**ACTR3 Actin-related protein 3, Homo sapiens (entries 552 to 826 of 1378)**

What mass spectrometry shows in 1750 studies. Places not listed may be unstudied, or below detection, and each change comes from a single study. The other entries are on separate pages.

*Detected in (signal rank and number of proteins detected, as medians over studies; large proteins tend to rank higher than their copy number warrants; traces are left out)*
- SW1463 cells  no. 660 of 8600 (1 study)
- SW48 cells  no. 420 of 3400 (1 study)
- NLF cells  no. 430 of 3600 (1 study)
- H1688 cells  no. 330 of 2200 (1 study)
- BLM cells  no. 630 of 7700 (1 study)
- SEM cells  no. 650 of 8100 (1 study)
- frontal cortex  no. 430 of 3500 (6 studies, 310 to 610)
- A549-ACE2 cells (Homo sapiens with Severe acute respiratory syndrome coronavirus 2)  no. 540 of 5700 (3 studies, 480 to 590)
- skin  no. 320 of 2000 (13 studies, middle half 280 to 410)
- menstrual blood-derived mesenchymal stem cells  no. 260 of 1300 (1 study)
- HCT116 cells  no. 540 of 5600 (30 studies, middle half 430 to 730)
- Caki-2 cells  no. 220 of 910 (1 study)
- SNU-475 cells  no. 230 of 1000 (1 study)
- iPSC-derived cardiomyocytes  no. 490 of 4600 (8 studies, middle half 420 to 570)
- SK-HEP-1 cells  no. 440 of 3600 (1 study)
- ileal surface epithelium  no. 240 of 1100 (1 study)
- uterosacral ligament  no. 220 of 870 (1 study)
- cytotrophoblast progenitor cells  no. 390 of 2900 (1 study)
- GSC456 glioblastoma stem cells  no. 610 of 7000 (1 study)
- H441 cells  no. 640 of 7600 (3 studies, 580 to 1300)
- Huh-7 Lunet cells  no. 380 of 2700 (1 study)
- A549 cells (Homo sapiens with Influenza A virus)  no. 620 of 7100 (4 studies, 320 to 820)
- upper respiratory tract swabs (Homo sapiens with Severe acute respiratory syndrome coronavirus 2)  no. 260 of 1200 (1 study)
- blood  no. 430 of 3400 (1 study)
- Huh1 cells  no. 560 of 5900 (2 studies, 460 to 670)
- olfactory mucosa  no. 430 of 3300 (1 study)
- COR-L24 cells  no. 680 of 8500 (1 study)
- embryoid bodies  no. 630 of 7200 (1 study)
- cervix  no. 160 of 460 (1 study)
- giant cell tumor of bone cells  no. 620 of 7000 (1 study)
- LGG275 astrocytoma cells  no. 540 of 5300 (1 study)
- drain fluid  no. 290 of 1500 (1 study)
- arterial media  no. 190 of 670 (1 study)
- T2 cells  no. 510 of 4700 (1 study)
- A549-ACE2 cells (Homo sapiens with Severe acute respiratory syndrome-related coronavirus)  no. 570 of 5700 (1 study)
- Huh7 xenograft tumor (Homo sapiens with Mus musculus)  no. 500 of 4400 (1 study)
- iPS cells  no. 440 of 3400 (5 studies, 370 to 590)
- lung alveoli  no. 310 of 1700 (1 study)
- MDA-MB-415 cells  no. 480 of 4000 (1 study)
- A1847 cells  no. 500 of 4400 (1 study)
- KM12SM cells  no. 620 of 6700 (1 study)
- HSMM-C3 cells  no. 480 of 4100 (1 study)
- cancer cell lines  no. 630 of 6900 (2 studies, 420 to 840)
- osteosarcoma cells  no. 640 of 7100 (1 study)
- gastric tumor tissue  no. 290 of 1500 (1 study)
- cerebellum  no. 460 of 3700 (5 studies, 360 to 990)
- H4 neuroglioma cells  no. 450 of 3500 (1 study)
- HFFF2 cells (Homo sapiens with Human betaherpesvirus 5)  no. 630 of 6800 (1 study)
- carotid artery  no. 270 of 1200 (2 studies, 120 to 410)
- PANC-1 and stellate cell co-culture  no. 360 of 2200 (1 study)
- MDA-MB-435 cells  no. 340 of 2000 (1 study)
- trophoblast stem cells  no. 550 of 5200 (2 studies, 400 to 710)
- temporal lobe  no. 470 of 3800 (1 study)
- kidney stone  no. 150 of 400 (1 study)
- CuFi-5 cells  no. 470 of 3700 (1 study)
- KM12 cells  no. 570 of 5500 (2 studies, 340 to 800)
- iPSC-derived skeletal muscle cells  no. 260 of 1200 (1 study)
- hepatocyte-like cells  no. 440 of 3300 (1 study)
- WM-266-4 cells  no. 380 of 2500 (1 study)
- GP2d cells  no. 610 of 6200 (1 study)
- neural progenitor cells  no. 490 of 4000 (6 studies, 270 to 820)
- RPMI-8226 cells  no. 540 of 4900 (3 studies, 540 to 700)
- BPH1 cells  no. 310 of 1600 (1 study)
- dentate gyrus  no. 540 of 4900 (1 study)
- SUIT-2 cells  no. 390 of 2500 (1 study)
- endometrial organoids  no. 250 of 1100 (1 study)
- iPSC-derived cardioids  no. 530 of 4600 (1 study)
- SiHa cells (Homo sapiens with Human papillomavirus type 16)  no. 490 of 3900 (1 study)
- nasal secretions  no. 290 of 1400 (1 study)
- OE19 cells  no. 450 of 3200 (1 study)
- occipital cortex  no. 480 of 3800 (1 study)
- A549-ACE2 cells  no. 590 of 5700 (3 studies, 490 to 620)
- alveolar type 2 epithelial cells  no. 400 of 2600 (1 study)
- HAP1 cells  no. 670 of 7100 (11 studies, middle half 530 to 740)
- PC-3 and PC-3M cells  no. 410 of 2600 (1 study)
- cortical neurons  no. 370 of 2200 (1 study)
- HaCaT cells (Homo sapiens with Human alphaherpesvirus 1)  no. 600 of 5800 (1 study)
- blastocyst  no. 600 of 5800 (1 study)
- trophectoderm-like cells  no. 740 of 8600 (1 study)
- dermis  no. 340 of 1800 (2 studies, 290 to 380)
- sonicate fluid  no. 350 of 1900 (2 studies, 240 to 460)
- meninges  no. 420 of 2800 (2 studies, 340 to 510)
- gastric tumor stroma  no. 320 of 1500 (1 study)
- umbilical artery  no. 180 of 500 (1 study)
- liver  no. 550 of 4700 (21 studies, middle half 410 to 620)
- iPSC-derived podocytes  no. 470 of 3400 (1 study)
- bile duct  no. 420 of 2800 (2 studies, 390 to 460)
- temporal artery  no. 520 of 4200 (1 study)
- decidua  no. 350 of 1900 (1 study)
- colorectal adenoma  no. 590 of 5200 (2 studies, 360 to 820)
- EBC-1 cells  no. 580 of 5000 (2 studies, 480 to 680)
- EA.hy926 cells  no. 730 of 7900 (2 studies, 710 to 750)
- astrocytes (Homo sapiens with Human immunodeficiency virus 1 with Severe acute respiratory syndrome coronavirus 2)  no. 610 of 5600 (1 study)
- pelvis bone marrow  no. 610 of 5500 (1 study)
- tear fluid  no. 430 of 2700 (6 studies, 220 to 470)
- WaGa cells (Homo sapiens with Merkel cell polyomavirus)  no. 530 of 4200 (1 study)
- pancreatic islets  no. 560 of 4700 (3 studies, 480 to 730)
- neuroblastoma cells  no. 330 of 1600 (3 studies, 230 to 830)
- cerebral cortex  no. 560 of 4600 (6 studies, 500 to 800)
- iPSC-derived cardiac cells  no. 690 of 6800 (1 study)
- mature scar  no. 310 of 1400 (1 study)
- NUGC-4 cells  no. 400 of 2300 (1 study)
- visceral adipose tissue  no. 400 of 2300 (3 studies, 380 to 520)
- gingival crevicular fluid  no. 250 of 880 (1 study)
- OSU-CLL cells  no. 240 of 840 (1 study)
- fibroblasts (Homo sapiens with human cytomegalovirus)  no. 680 of 6600 (1 study)
- BT12 cells  no. 410 of 2400 (1 study)
- urothelial tumoroids  no. 520 of 3800 (1 study)
- breast  no. 430 of 2600 (5 studies, 180 to 540)
- ES-2 cells  no. 590 of 4800 (1 study)
- 293T cells (Homo sapiens with Severe acute respiratory syndrome coronavirus 2)  no. 740 of 7600 (1 study)
- glioblastoma stem cells  no. 460 of 2900 (2 studies, 290 to 620)
- surgical drain fluid  no. 350 of 1700 (1 study)
- BeWo b30 cells  no. 540 of 4000 (1 study)
- MKN45 cells  no. 420 of 2400 (1 study)
- stem cell-derived islets  no. 590 of 4700 (1 study)
- MKL-1 cells (Homo sapiens with Merkel cell polyomavirus)  no. 540 of 3900 (1 study)
- iPSC-derived neuronal cells  no. 750 of 7600 (1 study)
- wound fluid  no. 240 of 750 (1 study)
- CFPAC-1 cells  no. 410 of 2300 (1 study)
- SK-N-BE(2)-C cells  no. 600 of 4700 (1 study)
- HEK293 cells  no. 640 of 5500 (52 studies, middle half 520 to 810)
- brain  no. 590 of 4700 (5 studies, 450 to 960)
- middle temporal gyrus  no. 500 of 3200 (1 study)
- glioma stem cells  no. 730 of 7000 (3 studies, 230 to 780)
- subcutaneous adipose tissue  no. 490 of 3100 (4 studies, 420 to 940)
- saliva  no. 240 of 750 (10 studies, middle half 180 to 260)
- KYSE-270 cells  no. 800 of 8300 (1 study)
- Mast97 cells  no. 820 of 8700 (1 study)
- olfactory bulb  no. 480 of 3000 (2 studies, 300 to 670)
- HFFF-TERT fibroblasts (Homo sapiens with human cytomegalovirus)  no. 670 of 5800 (1 study)
- pancreatic cancer cells  no. 700 of 6300 (3 studies, 170 to 800)
- OVCAR-3 cells  no. 760 of 7300 (3 studies, 430 to 1600)
- PeTa cells  no. 540 of 3700 (1 study)
- HCC38 cells  no. 280 of 960 (1 study)
- anterior lens capsule  no. 660 of 5500 (1 study)
- oocytes  no. 390 of 1900 (1 study)
- mitral valve  no. 390 of 1900 (2 studies, 320 to 460)
- NBL-S cells  no. 560 of 3900 (1 study)
- high-grade glioma  no. 530 of 3500 (2 studies, 370 to 680)
- parietal cortex  no. 550 of 3700 (1 study)
- 293T cells  no. 660 of 5400 (2 studies, 600 to 720)
- HPDE cells  no. 450 of 2500 (1 study)
- HEK293 Flp-In cells  no. 830 of 8400 (1 study)
- HaCaT cells  no. 430 of 2300 (10 studies, middle half 380 to 530)
- A2780 cells  no. 710 of 6100 (4 studies, 640 to 940)
- Flp-In 293 cells  no. 800 of 7700 (1 study)
- cultured adipocytes  no. 700 of 6000 (1 study)
- LNCaP AI cells  no. 750 of 6700 (1 study)
- platelet-rich fibrin  no. 120 of 180 (1 study)
- MSTO-211H spheroids  no. 170 of 360 (1 study)
- patient-derived glioblastoma cells  no. 580 of 4100 (1 study)
- small airway  no. 470 of 2600 (1 study)
- lymph node perfusate  no. 350 of 1500 (1 study)
- NIH:OVCAR-3 cells  no. 650 of 4900 (1 study)
- renal proximal tubular epithelial cells  no. 800 of 7500 (1 study)
- IMR-32 cells  no. 520 of 3200 (1 study)
- air-liquid interface bronchial epithelial cultures (Homo sapiens with Rhinovirus C)  no. 400 of 1900 (1 study)
- brainstem  no. 590 of 4000 (1 study)
- BE(2)-C cells  no. 680 of 5400 (2 studies, 370 to 990)
- kidney organoids  no. 580 of 3800 (2 studies, 410 to 740)
- Patu-T cells  no. 490 of 2800 (1 study)
- prostate cancer cells  no. 780 of 7100 (3 studies, 650 to 810)
- glomeruli  no. 260 of 790 (3 studies, 140 to 380)
- neural stem cell spheroids  no. 480 of 2600 (1 study)
- duodenum  no. 360 of 1500 (1 study)
- RMG-1 cells  no. 480 of 2500 (1 study)
- temporal cortex  no. 660 of 4800 (2 studies, 530 to 780)
- SK-N-BE(2) cells  no. 770 of 6600 (2 studies, 510 to 1000)
- MAST109 cells  no. 880 of 8700 (1 study)
- naive pluripotent stem cells  no. 620 of 4300 (1 study)
- MCF7 and T47D cells  no. 820 of 7400 (1 study)
- T-REx-293 cells  no. 800 of 7100 (2 studies, 670 to 940)
- HEL cells  no. 710 of 5500 (1 study)
- white matter  no. 490 of 2600 (5 studies, 310 to 560)
- urothelial tumor cells  no. 590 of 3700 (1 study)
- ABC-1 cells  no. 560 of 3300 (1 study)
- skull  no. 630 of 4200 (2 studies, 390 to 870)
- renal proximal tubular epithelial cells (Homo sapiens with BK polyomavirus)  no. 840 of 7500 (1 study)
- K562 cells  no. 750 of 5900 (23 studies, middle half 680 to 890)
- VCaP cells  no. 770 of 6300 (2 studies, 720 to 820)
- OMM2.3 cells  no. 560 of 3300 (1 study)
- HEK293T cells  no. 680 of 4900 (49 studies, middle half 540 to 820)
- RH36 cells  no. 640 of 4300 (1 study)
- left ventricle myocardium  no. 510 of 2700 (2 studies, 430 to 600)
- urothelial cells (Homo sapiens with BK polyomavirus)  no. 860 of 7500 (1 study)
- sensorimotor cortex  no. 560 of 3200 (1 study)
- urothelial cells  no. 860 of 7500 (1 study)
- CHP-212 cells  no. 430 of 1900 (1 study)
- breast cell lines  no. 480 of 2300 (1 study)
- IGROV1 cells  no. 720 of 5200 (1 study)
- LN-229 cells  no. 440 of 2000 (2 studies, 360 to 530)
- bronchoalveolar lavage fluid  no. 440 of 1900 (4 studies, 300 to 560)
- SupT1 cells  no. 480 of 2300 (1 study)
- KCNR cells  no. 950 of 8700 (1 study)
- diffuse intrinsic pontine glioma cells  no. 520 of 2600 (1 study)
- maternal-fetal contact region  no. 350 of 1200 (1 study)
- HGEK-16 gingival keratinocytes  no. 570 of 3100 (1 study)
- left atrium  no. 750 of 5300 (1 study)
- articular cartilage  no. 640 of 3800 (2 studies, 430 to 850)
- CaOV3 cells  no. 730 of 5000 (1 study)
- HGEK-16 gingival keratinocytes (Homo sapiens with Aggregatibacter actinomycetemcomitans)  no. 600 of 3300 (1 study)
- HEK293T cells (Homo sapiens with Human immunodeficiency virus 2)  no. 300 of 820 (1 study)
- embryonic stem cells  no. 870 of 7100 (6 studies, 340 to 1200)
- T47D cells  no. 680 of 4300 (8 studies, middle half 440 to 930)
- H1975 cells  no. 570 of 3000 (1 study)
- right atrial appendage  no. 660 of 3900 (1 study)
- HGEK-16 gingival keratinocytes (Homo sapiens with Aggregatibacter aphrophilus)  no. 600 of 3300 (1 study)
- chorionic villi  no. 360 of 1100 (2 studies, 230 to 480)
- dorsolateral prefrontal cortex  no. 560 of 2800 (1 study)
- lens  no. 310 of 880 (2 studies, 230 to 400)
- SK-BR-3 cells  no. 800 of 5600 (3 studies, 250 to 1200)
- LUHMES cells  no. 730 of 4700 (2 studies, 490 to 970)
- RD cells (Homo sapiens with Enterovirus A71)  no. 540 of 2600 (1 study)
- right atrium  no. 770 of 5200 (2 studies, 740 to 810)
- HFFF-TERT fibroblasts (Homo sapiens with Human betaherpesvirus 5)  no. 890 of 7000 (2 studies, 720 to 1100)
- H1792 cells  no. 580 of 2900 (1 study)
- substantia nigra  no. 610 of 3200 (4 studies, 330 to 800)
- epiretinal membrane  no. 370 of 1200 (1 study)
- sural nerve  no. 330 of 920 (1 study)
- cartilage  no. 270 of 620 (1 study)
- hepatic progenitor cells  no. 630 of 3400 (1 study)
- colon cancer cells  no. 860 of 6100 (1 study)
- OMM2.5 cells  no. 640 of 3400 (1 study)
- HFF cells infected with parasites (Toxoplasma gondii with Homo sapiens)  no. 700 of 4000 (1 study)
- HGEK-16 gingival keratinocytes (Homo sapiens with Aggregatibacter aphrophilus with Aggregatibacter actinomycetemcomitans)  no. 640 of 3300 (1 study)
- 22Rv1 cells  no. 790 of 5100 (9 studies, middle half 630 to 1000)
- primary hepatocytes  no. 780 of 4900 (3 studies, 700 to 850)
- cardiac microtissue  no. 640 of 3300 (1 study)
- anus  no. 570 of 2600 (1 study)
- frontal lobe  no. 610 of 3000 (1 study)
- patient-derived tumoroids  no. 920 of 6600 (1 study)
- liver spheroids  no. 870 of 5900 (1 study)
- C3A cells  no. 660 of 3400 (1 study)
- A375R cells  no. 850 of 5600 (1 study)
- hepatocyte spheroids  no. 640 of 3200 (3 studies, 530 to 870)
- right ventricle myocardium  no. 590 of 2600 (1 study)
- LNCaP-abl cells  no. 500 of 1900 (1 study)
- ACH-3P cells  no. 580 of 2600 (1 study)
- cervical squamous cell carcinoma cells  no. 920 of 6300 (1 study)
- Expi293F cells  no. 680 of 3400 (1 study)
- amygdala  no. 480 of 1700 (1 study)
- left ventricle  no. 820 of 5000 (5 studies, 690 to 1000)
- hematopoietic stem cells  no. 690 of 3500 (1 study)
- HSC-6 cells  no. 660 of 3200 (1 study)
- OVSAHO cells  no. 820 of 5000 (1 study)
- differentiated neurons  no. 660 of 3200 (1 study)
- MDA-MB-436 cells  no. 480 of 1600 (1 study)
- adrenal medulla  no. 580 of 2400 (1 study)
- thyroid  no. 520 of 1900 (3 studies, 420 to 520)
- OV81.2 cells  no. 1000 of 7200 (1 study)
- cortical plate  no. 610 of 2600 (1 study)
- IMR-90 cells  no. 1000 of 7500 (1 study)
- intestine  no. 590 of 2400 (2 studies, 410 to 760)
- outer annulus fibrosus  no. 490 of 1500 (1 study)
- prefrontal cortex  no. 510 of 1600 (3 studies, 440 to 550)
- SK-N-BE(2) cells (Homo sapiens with Human alphaherpesvirus 3)  no. 940 of 5600 (1 study)
- MDA-MB-231-LM2 cells  no. 940 of 5600 (1 study)
- brainstem organoids  no. 690 of 3000 (1 study)
- ChiPS4 cells  no. 790 of 3900 (1 study)
- LNCaP cells  no. 900 of 5000 (8 studies, middle half 700 to 1200)
- trigeminal ganglion  no. 610 of 2300 (1 study)
- HEK293T cells (Homo sapiens with Human immunodeficiency virus 1)  no. 360 of 800 (1 study)
- 3D intestinal model  no. 420 of 1100 (1 study)
- melanoma tumor  no. 680 of 2700 (1 study)
- HMC3 cells  no. 1200 of 8100 (2 studies, 770 to 1600)
- prostate tumor xenograft  no. 510 of 1500 (1 study)
- hepatocytes  no. 780 of 3500 (7 studies, 470 to 1000)
- ERα-CALUX cells  no. 910 of 4700 (1 study)
- synovial fluid  no. 290 of 490 (1 study)
- liver microtissues  no. 480 of 1300 (1 study)
- MCF7-TR cells  no. 480 of 1300 (1 study)
- breast lobules  no. 400 of 900 (1 study)
- H1944 cells  no. 690 of 2700 (1 study)
- SiHa cells  no. 510 of 1400 (1 study)